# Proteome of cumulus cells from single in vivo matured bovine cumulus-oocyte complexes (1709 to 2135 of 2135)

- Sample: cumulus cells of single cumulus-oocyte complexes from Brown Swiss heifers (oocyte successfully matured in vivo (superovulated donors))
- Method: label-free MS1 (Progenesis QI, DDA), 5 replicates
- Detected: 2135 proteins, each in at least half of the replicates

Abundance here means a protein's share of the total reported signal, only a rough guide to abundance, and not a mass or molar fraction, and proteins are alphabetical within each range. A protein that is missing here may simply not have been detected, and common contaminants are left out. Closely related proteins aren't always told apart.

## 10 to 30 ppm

| Symbol | Protein |
| --- | --- |
| A1BG | Alpha-1B-glycoprotein |
| AASDHPPT | AASDHPPT protein |
| ACAD9 | Acyl-Coenzyme A dehydrogenase family, member 9 |
| ACOX1 | Peroxisomal acyl-coenzyme A oxidase 1 |
| ADD1 | Uncharacterized protein |
| ADI1 | Acireductone dioxygenase |
| AGFG1 | Arf-GAP domain and FG repeat-containing protein 1 |
| AHSA1 | AHA1, activator of heat shock 90kDa protein ATPase homolog 1 (Yeast) |
| AK4 | Adenylate kinase 4, mitochondrial |
| AP3B1 | AP-3 complex subunit beta-1 |
| AP3M1 | AP-3 complex subunit mu-1 |
| APEH | Acylamino-acid-releasing enzyme |
| APPL1 | APPL1 protein |
| ARF5 | ARF5 protein |
| ARFGEF1 | Brefeldin A-inhibited guanine nucleotide-exchange protein 1 |
| ARL2 | ADP-ribosylation factor-like protein 2 |
| ATP5IF1 | ATPase inhibitor, mitochondrial |
| ATP7A | Uncharacterized protein |
| B4GALT1 | Beta-1,4-galactosyltransferase 1 |
| BAX | Apoptosis regulator BAX |
| BDH1 | D-beta-hydroxybutyrate dehydrogenase, mitochondrial |
| BLMH | Uncharacterized protein |
| BoLA | MHC class I antigen |
| CARHSP1 | Calcium regulated heat stable protein 1, 24kDa |
| CASP3 | Caspase-3 |
| CATHL2/CATHL3 | Cathelicidin-2 |
| CD2BP2 | CD2BP2 protein |
| CDC2L1 | cyclin-dependent kinase |
| CDK5RAP3 | Uncharacterized protein |
| CHCHD9 | Coiled-coil-helix-coiled-coil-helix domain containing 9 |
| CHID1 | Chitinase domain-containing protein 1 |
| CHPF | Uncharacterized protein |
| CLGN | Calmegin |
| CPSF7 | Uncharacterized protein |
| CRK | Uncharacterized protein |
| CTPS | CTP synthase |
| CYRIB | CYFIP-related Rac1 interactor B |
| DDAH2 | Putative hydrolase DDAH2 |
| DDI1 | Protein DDI1 homolog 1 |
| DDX18 | Uncharacterized protein |
| DDX23 | DDX23 protein |
| DNAJC8 | Uncharacterized protein |
| DNAJC9 | Uncharacterized protein |
| DNM2/DNM1 | Dynamin-2 |
| DOCK7 | Uncharacterized protein |
| DRG1 | Developmentally-regulated GTP-binding protein 1 |
| DST | Uncharacterized protein |
| DUT | Deoxyuridine triphosphatase |
| E1B7G3 | STIP1 homology and U-box containing protein 1 |
| EEFSEC | EEFSEC protein |
| EIF5B | Uncharacterized protein |
| EXOSC6 | EXOSC6 protein |
| F1MJU4 | Uncharacterized protein |
| F9 | Coagulation factor IX |
| FAM120C | Uncharacterized protein |
| FLOT2 | Flotillin-2 |
| FSHR | Follicle-stimulating hormone receptor |
| G5E5T5 | Ig-like domain-containing protein |
| GALNT7 | Uncharacterized protein |
| GART | Trifunctional purine biosynthetic protein adenosine-3 |
| GATAD2B | Uncharacterized protein |
| GCN1L1 | GCN1 activator of EIF2AK4 |
| GFM1 | Uncharacterized protein |
| GFPT2 | Glutamine--fructose-6-phosphate aminotransferase [isomerizing] 2 |
| GLIPR2 | GLI pathogenesis-related 2 |
| GMPPA | Uncharacterized protein |
| GMPR2 | GMP reductase 2 |
| GNL1 | GNL1 protein |
| GOLGB1 | Uncharacterized protein |
| GPD2 | Glycerol-3-phosphate dehydrogenase, mitochondrial |
| GRB14 | Growth factor receptor-bound protein 14 |
| GTPBP1 | GTP-binding protein 1 |
| H6PD | Uncharacterized protein |
| HDAC6 | HDAC6 protein |
| HMGN1 | Non-histone chromosomal protein HMG-14 |
| HTRA2 | Serine protease HTRA2, mitochondrial |
| ILK | Scaffold protein ILK |
| J9QDG1 | Periostin variant 3 |
| KIAA0368 | Proteasome adapter and scaffold protein ECM29 |
| KIF13B | Uncharacterized protein |
| KLC1 | KLC1 protein |
| KRT7 | Keratin, type II cytoskeletal 7 |
| LAMB1 | Uncharacterized protein |
| LAMC3 | Laminin subunit gamma 3 |
| LBP | Lipopolysaccharide-binding protein |
| LBR | LBR protein |
| LHPP | Phospholysine phosphohistidine inorganic pyrophosphate phosphatase |
| LOC100138312 | LOC100138312 protein |
| LOC100849940 | Mitochondrial-processing peptidase subunit beta |
| LOC101909711 | DNA repair protein RAD50 |
| LRIG1 | Uncharacterized protein |
| LSR | LSR protein |
| LTA4H | Leukotriene A-4 hydrolase |
| LUM | Lumican |
| LZTS1 | Uncharacterized protein |
| MAP2K1 | MAP2K1 protein |
| MAP2K2 | MAP2K2 protein |
| MAT2B | Methionine adenosyltransferase 2 subunit beta |
| MCCC2 | Uncharacterized protein |
| MGC148871 | MGC148871 protein |
| MINPP1 | Uncharacterized protein |
| MOB1B | Uncharacterized protein |
| MRPL40 | Uncharacterized protein |
| MSH2 | DNA mismatch repair protein Msh2 |
| MSRA | Mitochondrial peptide methionine sulfoxide reductase |
| MTA1 | Uncharacterized protein |
| MTX2 | MTX2 protein |
| NAA50 | N-alpha-acetyltransferase 50 |
| NAPG | Gamma-soluble NSF attachment protein |
| NDUFB7 | NADH dehydrogenase [ubiquinone] 1 beta subcomplex subunit 7 |
| NHLRC3 | Uncharacterized protein |
| NHP2 | H/ACA ribonucleoprotein complex subunit 2 |
| NOP2 | Uncharacterized protein |
| NSF | Uncharacterized protein |
| NUP133 | Uncharacterized protein |
| NUP214 | Uncharacterized protein |
| NUP88 | Nucleoporin 88kDa |
| OSGEP | tRNA N6-adenosine threonylcarbamoyltransferase |
| PDCD5 | Programmed cell death protein 5 |
| PDCD6 | PDCD6 protein |
| PDXDC1 | Pyridoxal-dependent decarboxylase domain-containing protein 1 |
| PEX14 | Peroxisomal biogenesis factor 14 |
| PFAS | Uncharacterized protein |
| PGM3 | Uncharacterized protein |
| PHF5A | PHF5A protein |
| PIGU | Uncharacterized protein |
| PITPNA | Phosphatidylinositol transfer protein alpha isoform |
| PLAA | PLAA protein |
| PLPP3 | Phospholipid phosphatase 3 |
| POLR2B | DNA-directed RNA polymerase II subunit RPB2 |
| POLR2E | DNA-directed RNA polymerases I, II, and III subunit RPABC1 |
| PRPF31 | Uncharacterized protein |
| PRXL2A | Peroxiredoxin-like 2A |
| PSME3 | Uncharacterized protein |
| PSMG2 | Proteasome assembly chaperone 2 |
| PSPH | Phosphoserine phosphatase |
| PTGR2 | Prostaglandin reductase 2 |
| PTRH2 | Peptidyl-tRNA hydrolase 2, mitochondrial |
| PUM1 | Uncharacterized protein |
| PVRL2 | Poliovirus receptor-related 2 (Herpesvirus entry mediator B) |
| Q29437 | Primary amine oxidase, liver isozyme |
| QKI | KH domain-containing RNA-binding protein QKI |
| RAB12 | RAB12 protein |
| RAB30 | Ras-related protein Rab-30 |
| RAB32 | Uncharacterized protein |
| RASA4 | Uncharacterized protein |
| RAVER1 | RAVER1 protein |
| RBM4B | RNA binding motif protein 4B |
| RECQL | RecQ protein-like (DNA helicase Q1-like) |
| RENBP | N-acylglucosamine 2-epimerase |
| REPIN1 | DNA-binding protein REPIN1 |
| RHBDD1 | Rhomboid-related protein 4 |
| RHOC | Rho-related GTP-binding protein RhoC |
| RHOT1 | Mitochondrial Rho GTPase 1 |
| RPL32 | Large ribosomal subunit protein eL32 |
| RPS6KA3 | Ribosomal protein S6 kinase |
| SARAF | Store-operated calcium entry-associated regulatory factor |
| SARS2 | Serine--tRNA ligase, mitochondrial |
| SART1 | Uncharacterized protein |
| SEC16A | Uncharacterized protein |
| SEC24D | Uncharacterized protein |
| SFRS11 | Splicing factor, arginine/serine-rich 11 |
| SLC27A3 | Uncharacterized protein |
| SMAD4 | Mothers against decapentaplegic homolog 4 |
| SMU1 | WD40 repeat-containing protein SMU1 |
| SNRNP40 | U5 small nuclear ribonucleoprotein 40 kDa protein |
| SNW1 | SNW domain-containing protein 1 |
| SON | Uncharacterized protein |
| SPIN1 | Uncharacterized protein |
| SPON1 | Spondin-1 |
| SQLE | Squalene epoxidase |
| SQSTM1 | Sequestosome 1 |
| SRP14 | Signal recognition particle 14 kDa protein |
| SSRP1 | SSRP1 protein |
| STAT3 | Signal transducer and activator of transcription 3 |
| STAU1 | STAU1 protein |
| SUPT6H | Uncharacterized protein |
| TCOF1 | TCOF1 protein |
| TERF2 | Uncharacterized protein |
| THOP1 | Thimet oligopeptidase |
| THUMPD1 | THUMP domain-containing protein 1 |
| TIMM21 | Mitochondrial import inner membrane translocase subunit Tim21 |
| TJP1 | Uncharacterized protein |
| TLE3 | Uncharacterized protein |
| TPD52L2 | Uncharacterized protein |
| TRNT1 | Uncharacterized protein |
| TUBGCP3 | Uncharacterized protein |
| UBE3A | UBE3A protein |
| UGDH | UDP-glucose 6-dehydrogenase |
| UPF1 | Uncharacterized protein |
| USP39 | USP39 protein |
| USP7 | Ubiquitin carboxyl-terminal hydrolase |
| UTRN | Uncharacterized protein |
| VCAM1 | Uncharacterized protein |
| WARS1 | Tryptophan--tRNA ligase, cytoplasmic |
| WASL | Actin nucleation-promoting factor WASL |
| WDFY1 | WD repeat and FYVE domain-containing protein 1 |
| XPNPEP1 | Xaa-Pro aminopeptidase 1 |
| XPO7 | Uncharacterized protein |
| XRCC6 | Uncharacterized protein |
| YTHDF2 | YTH domain-containing family protein 2 |
| ZC3H14 | Zinc finger CCCH domain-containing protein 14 |
| ZC3H15 | Zinc finger CCCH domain-containing protein 15 |
| ZNF358 | Uncharacterized protein |

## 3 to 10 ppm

| Symbol | Protein |
| --- | --- |
| ADNP | Uncharacterized protein |
| AK3 | GTP:AMP phosphotransferase AK3, mitochondrial |
| AMH | Muellerian-inhibiting factor |
| AMPD2 | Uncharacterized protein |
| AMY2B | Alpha-amylase |
| APOF | APOF protein |
| ARPIN | Arpin |
| ASPSCR1 | ASPSCR1 protein |
| ATP2B4 | Plasma membrane calcium-transporting ATPase 4 |
| ATP6V1H | V-type proton ATPase subunit H |
| AUP1 | Ancient ubiquitous protein 1 |
| BAG6 | Uncharacterized protein |
| BAZ1B | Uncharacterized protein |
| BDH2 | 3-hydroxybutyrate dehydrogenase type 2 |
| BUD31 | Protein BUD31 homolog |
| C7H19orf43 | Telomerase RNA component interacting RNase |
| CA8 | CA8 protein |
| CAPN6 | Uncharacterized protein |
| CBR1 | Carbonyl reductase [NADPH] 1 |
| CCS | Uncharacterized protein |
| CDK5/FYN/CDK12/… | Cyclin-dependent kinase 5 |
| CLNS1A | Chloride channel, nucleotide-sensitive, 1A |
| COPS2 | Uncharacterized protein |
| COPS6 | COP9 signalosome complex subunit 6 |
| COQ9 | Ubiquinone biosynthesis protein COQ9, mitochondrial |
| CRYL1 | Lambda-crystallin homolog |
| CTBP2 | C-terminal-binding protein 2 |
| CUL3 | Uncharacterized protein |
| CUL4A | Uncharacterized protein |
| CUL5 | Uncharacterized protein |
| CYRIA | CYFIP-related Rac1 interactor A |
| DDX50 | Uncharacterized protein |
| DERA | Deoxyribose-phosphate aldolase |
| DYNLL2 | Dynein light chain 2, cytoplasmic |
| EFTUD1 | Elongation factor-like GTPase 1 |
| EGFR | Epidermal growth factor receptor |
| EHD1 | EH domain-containing protein 1 |
| EIF4G3 | Uncharacterized protein |
| ENO3 | Beta-enolase |
| FEN1 | Flap endonuclease 1 |
| FKBP14 | Uncharacterized protein |
| FLII | Uncharacterized protein |
| FSCN1 | Fascin |
| FSIP2 | Uncharacterized protein |
| FUBP3 | FUBP3 protein |
| FUT11 | Uncharacterized protein |
| GATM | Glycine amidinotransferase, mitochondrial |
| GLDC | Uncharacterized protein |
| GLDN | Uncharacterized protein |
| GLYR1 | Cytokine-like nuclear factor N-PAC |
| GRB2 | Growth factor receptor-bound protein 2 |
| GREB1 | Uncharacterized protein |
| GSK3A | GSK3A protein |
| GSTM4 | Glutathione S-transferase Mu 1 |
| HERC4 | Uncharacterized protein |
| HLTF | Uncharacterized protein |
| HSPBP1 | HSPA (Heat shock 70kDa) binding protein, cytoplasmic cochaperone 1 |
| HTRA1 | Serine protease HTRA1 |
| HYI | Hydroxypyruvate isomerase |
| IK | IK protein |
| ILKAP | Integrin-linked kinase-associated serine/threonine phosphatase 2C |
| IPO4 | IPO4 protein |
| ITGA5 | Integrin alpha-5 |
| LACTB2 | Endoribonuclease LACTB2 |
| LAMA2 | Uncharacterized protein |
| LARP7 | Uncharacterized protein |
| LGB | Beta-lactoglobulin |
| LIG3 | DNA ligase |
| LIMD1 | LIM domain-containing protein 1 |
| LOC100850497 | Tetratricopeptide repeat protein 38 |
| LRRC40 | Uncharacterized protein |
| LSM14A | Protein LSM14 homolog A |
| LTF | Lactotransferrin |
| LZIC | LZIC protein |
| LZTFL1 | Leucine zipper transcription factor-like protein 1 |
| MAP1S | Microtubule-associated protein 1S |
| MCM5 | DNA replication licensing factor MCM5 |
| METAP1 | Methionine aminopeptidase 1 |
| METTL26 | Methyltransferase-like 26 |
| MMAB | Corrinoid adenosyltransferase MMAB |
| MRE11A | Double-strand break repair protein |
| MVD | Diphosphomevalonate decarboxylase |
| MYH11 | MYH11 protein |
| NADK2 | Uncharacterized protein |
| NAE1 | Uncharacterized protein |
| NAMPT | NAMPT protein |
| NEDD1 | Protein NEDD1 |
| NIFK | MKI67 FHA domain-interacting nucleolar phosphoprotein |
| NIT2 | Omega-amidase NIT2 |
| NPTX2 | Uncharacterized protein |
| NTPCR | Cancer-related nucleoside-triphosphatase homolog |
| O77976 | MHC class I antigen |
| OCRL | OCRL protein |
| OPTN | Optineurin |
| PCYOX1L | Prenylcysteine oxidase 1-like |
| PDS5A | Uncharacterized protein |
| PDS5B | Uncharacterized protein |
| PEPD | Uncharacterized protein |
| PES1 | Pescadillo homolog |
| PLAUR | Urokinase plasminogen activator surface receptor |
| PLEKHA7 | Uncharacterized protein |
| PLRG1 | Pleiotropic regulator 1 |
| PNPLA6 | Uncharacterized protein |
| POLR1C | DNA-directed RNA polymerases I and III subunit RPAC1 |
| PPIH | Peptidyl-prolyl cis-trans isomerase H |
| PPIL3 | Peptidyl-prolyl cis-trans isomerase |
| PPP1R12A | Protein phosphatase 1 regulatory subunit 12 |
| PPP2R1B | Protein phosphatase 2 (Formerly 2A), regulatory subunit A (PR 65), beta isoform-like |
| PPP5C | Serine/threonine-protein phosphatase |
| PRCC | Papillary renal cell carcinoma (Translocation-associated) |
| PRORSD1 | Prolyl-tRNA synthetase associated domain-containing protein 1 |
| PRPS2 | Uncharacterized protein |
| PRPSAP2 | Phosphoribosyl pyrophosphate synthase-associated protein 2 |
| PSMG3 | Proteasome assembly chaperone 3 |
| Q2HJH3 | Ester hydrolase C11orf54 homolog |
| Q2KIT0 | Protein HP-20 homolog |
| Q9TS97 | Corticotropin-induced secreted protein, CISP=THROMBOSPONDIN homolog |
| RAB11FIP1 | Uncharacterized protein |
| RAD23A | UV excision repair protein RAD23 homolog A |
| RAI14 | Uncharacterized protein |
| RAP1A | Ras-related protein Rap-1A |
| RAP2C/RHOT2 | Ras-related protein Rap-2c |
| REPS1 | Uncharacterized protein |
| RPA3 | Replication protein A3, 14kDa |
| RRM1 | Ribonucleoside-diphosphate reductase |
| RSU1 | Ras suppressor protein 1 |
| SAR1B | Small COPII coat GTPase SAR1B |
| SCFD2 | Sec1 family domain containing 2 |
| SCPEP1 | Serine carboxypeptidase 1 protein |
| SEC23B | Protein transport protein Sec23B |
| SEPTIN10 | Septin-10 |
| SERPINB1 | Leukocyte elastase inhibitor |
| SF3A2 | Splicing factor 3A subunit 2 |
| SH3BGRL | Adapter SH3BGRL |
| SH3GL1 | Endophilin-A2 |
| SH3GLB1 | Endophilin-B1 |
| SKIV2L | SKI2 subunit of superkiller complex |
| SKIV2L2 | SKIV2L2 protein |
| SLC25A13 | Uncharacterized protein |
| SLC4A2 | Uncharacterized protein |
| SMC2 | Structural maintenance of chromosomes protein |
| SMC4 | Structural maintenance of chromosomes protein |
| SMS | Spermine synthase |
| SQRDL | SQRDL protein |
| SRM | Uncharacterized protein |
| SRPK2 | Uncharacterized protein |
| TCERG1 | Uncharacterized protein |
| TIMM44 | Mitochondrial import inner membrane translocase subunit TIM44 |
| TMCO1 | Calcium load-activated calcium channel |
| TMEM258 | Dolichyl-diphosphooligosaccharide--protein glycosyltransferase subunit TMEM258 |
| TNKS1BP1 | Uncharacterized protein |
| TP53BP2 | Uncharacterized protein |
| TPP2 | Tripeptidyl-peptidase 2 |
| TSN | Translin |
| TSSC4 | U5 small nuclear ribonucleoprotein TSSC4 |
| TTC37 | Superkiller complex protein 3 |
| TXNRD2 | Thioredoxin reductase 2, mitochondrial |
| UBA5 | Ubiquitin-like modifier-activating enzyme 5 |
| UBE4A | Ubiquitin conjugation factor E4 A |
| UBR4 | Uncharacterized protein |
| UMPS | Uridine 5'-monophosphate synthase |
| UROD | Uroporphyrinogen decarboxylase |
| USP10 | Ubiquitin carboxyl-terminal hydrolase 10 |
| USP4 | Ubiquitin carboxyl-terminal hydrolase 4 |
| WHSC2 | WHSC2 protein |
| ZC3HAV1 | Uncharacterized protein |
| ZKSCAN1 | Uncharacterized protein |

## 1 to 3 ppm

| Symbol | Protein |
| --- | --- |
| ABCB6 | ABCB6 protein |
| ASNS | Asparagine synthetase [glutamine-hydrolyzing] |
| CHST11 | Uncharacterized protein |
| CLUH | Clustered mitochondria protein homolog |
| COL18A1 | COL18A1 protein |
| CRLF3 | Uncharacterized protein |
| DCXR | L-xylulose reductase |
| DRG2 | Developmentally-regulated GTP-binding protein 2 |
| ENOPH1 | Enolase-phosphatase E1 |
| ERAP2 | Endoplasmic reticulum aminopeptidase 2 |
| FNTA | Protein farnesyltransferase/geranylgeranyltransferase type-1 subunit alpha |
| GYG1 | Uncharacterized protein |
| HEG1 | Uncharacterized protein |
| HOOK3 | Protein Hook homolog 3 |
| IAH1 | Isoamyl acetate-hydrolyzing esterase 1 homolog |
| IFIT5 | Interferon-induced protein with tetratricopeptide repeats 5 |
| IRF2BP2 | Uncharacterized protein |
| IVNS1ABP | Uncharacterized protein |
| KPNA2 | Importin subunit alpha |
| LGALS9 | Galectin-9 |
| MTA3 | Metastasis-associated protein MTA3 |
| MYH1/MYH2 | Myosin-1 |
| NAA15 | Uncharacterized protein |
| NHLRC2 | NHL repeat-containing protein 2 |
| NSUN2 | Uncharacterized protein |
| NUBP2 | Cytosolic Fe-S cluster assembly factor NUBP2 |
| PCK2 | Uncharacterized protein |
| PCYT2 | Ethanolamine-phosphate cytidylyltransferase |
| PEX19 | Peroxisomal biogenesis factor 19 |
| PFKM | ATP-dependent 6-phosphofructokinase, muscle type |
| PI15 | Uncharacterized protein |
| PIR | PIR protein |
| PLEK | Uncharacterized protein |
| PSAT1 | Phosphoserine aminotransferase |
| PTPN11 | Tyrosine-protein phosphatase non-receptor type |
| RAP1GDS1 | Rap1 GTPase-GDP dissociation stimulator 1 |
| RELA | NF-kappaB transcription factor p65 subunit |
| RRAD | Uncharacterized protein |
| SEMA7A | Uncharacterized protein |
| TAP2 | Uncharacterized protein |
| TIPRL | TIP41, TOR signaling pathway regulator-like (S. cerevisiae) |
| TJP2 | Uncharacterized protein |
| TXNDC11 | Thioredoxin domain-containing protein 11 |
| WIZ | Uncharacterized protein |
| ZNF771 | ZNF771 protein |

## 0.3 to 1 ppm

| Gene name | Protein |
| --- | --- |
| BRD2 | Bromodomain-containing protein 2 |
| CAPG | Macrophage-capping protein |
| CBFB | Uncharacterized protein |
| HSPA4L | Uncharacterized protein |
| ISYNA1 | Inositol-3-phosphate synthase 1 |
| LRRC8D | LRRC8D protein |
| PEG3 | Paternally-expressed gene 3 protein |
| STARD10 | Uncharacterized protein |
| UCK2 | Uridine-cytidine kinase |

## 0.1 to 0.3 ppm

| Gene name | Name |
| --- | --- |
| SCUBE3 | Uncharacterized protein |
| SMARCC1 | Uncharacterized protein |